**Arabidopsis thaliana PTAC2, Pentatricopeptide repeat-containing protein At1g74850, chloroplastic [Q9S7Q2]**

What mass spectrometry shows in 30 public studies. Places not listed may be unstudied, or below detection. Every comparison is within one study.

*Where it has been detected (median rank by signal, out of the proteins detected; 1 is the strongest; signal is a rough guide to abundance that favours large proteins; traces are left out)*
  rosette | #970 of 3800 (3 studies, 820 to 1800)
  shoot | #1800 of 4400 (5 studies, 1100 to 2500)
  seedling | #2000 of 4500 (12 studies, middle half 1400 to 2200)
  leaf | #1800 of 3200 (2 studies, 1800 to 1900)
  whole plant | #2300 of 4800 (4 studies, 1600 to 3600)

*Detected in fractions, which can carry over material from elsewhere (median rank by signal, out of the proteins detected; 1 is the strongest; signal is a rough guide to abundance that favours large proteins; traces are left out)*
  leaf nuclei, nuclear extract | #390 of 1600 (1 study)
  inflorescence, nuclei-enriched extract | #690 of 3200 (1 study)
  shoot, thylakoids | #750 of 2600 (1 study)

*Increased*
  imbibed (48 h) vs after-ripened seeds, monosomal fraction, in seeds of Arabidopsis thaliana accession Col-0: 4.8× (n=3)
  clpc1 mutant vs wild type, in seedlings of Arabidopsis thaliana Col-0: 2.2× (n=3)
  gun1-101 clpc1 double mutant (20 days) vs wild type (11 days), in seedlings of Arabidopsis thaliana Col-0: 1.8× (n=3)

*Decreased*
  Cvi-0 vs Col-0, imbibed seeds, monosomal fraction, in seeds of Arabidopsis thaliana accession Cvi-0 vs seeds of Arabidopsis thaliana accession Col-0: 4.5× (n=3)
  Cvi-0 vs Col-0, imbibed seeds, polysomal fraction, in seeds of Arabidopsis thaliana accession Cvi-0 vs seeds of Arabidopsis thaliana accession Col-0: 2.2× (n=3)
  lincomycin vs untreated, in Col-0, in 6-day-old Arabidopsis thaliana Col-0 seedlings: 5.2× (n=3)
  lincomycin vs untreated, in gun1-102 mutant, in 6-day-old Arabidopsis thaliana gun1-102 mutant seedlings: 3.4× (n=3)
  carbon starvation vs control with carbon, in Arabidopsis thaliana Col-0 plants: 3× (n=4)
  nitrogen starvation vs control with nitrogen, in Arabidopsis thaliana Col-0 plants: 7.7× (n=4)
  carbon starvation vs control with carbon, in atg5 knockout, in Arabidopsis thaliana plants: 4.6× (n=4)
  nitrogen starvation vs control with nitrogen, in atg5 knockout, in Arabidopsis thaliana plants: 23× (n=4); this study has 4 more such comparisons

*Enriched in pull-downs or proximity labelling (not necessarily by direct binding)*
  YFP-RH3 pull-down vs untransformed control, Pst DC3000 (HopZ1a) inoculated, in anti-GFP pull-downs from leaves of adult Arabidopsis thaliana plants inoculated with Pseudomonas syringae pv. tomato DC3000 (HopZ1a): 3.2× (n=3)
  ACINUS-VENUS-TurboID pull-down vs YFP-TurboID control pull-down, in anti-GFP pull-downs from nucleus-enriched extracts of 10-day-old Arabidopsis thaliana seedlings: quantified only in ACINUS bait (n=3)